ATR interacting protein L homeolog isoform X2 (RAD26), Xenopus laevis [A0A1L8GP12]

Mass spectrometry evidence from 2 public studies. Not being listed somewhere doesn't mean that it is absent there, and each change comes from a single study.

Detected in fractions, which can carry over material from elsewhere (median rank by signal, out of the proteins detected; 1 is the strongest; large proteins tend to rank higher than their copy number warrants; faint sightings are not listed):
egg extract, chromatin	rank 260 of 1100 (2 studies, 230 to 300)

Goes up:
UV-C irradiated DNA vs untreated DNA [sperm chromatin re-isolated from Xenopus laevis egg extract]: 2.2-fold (n=4)
UV-C (2000 J/m2) treated vs untreated sperm chromatin, both in mock-depleted extract [chromatin-bound proteins from sperm chromatin incubated in Xenopus laevis egg extract]: 4.7-fold (n=4)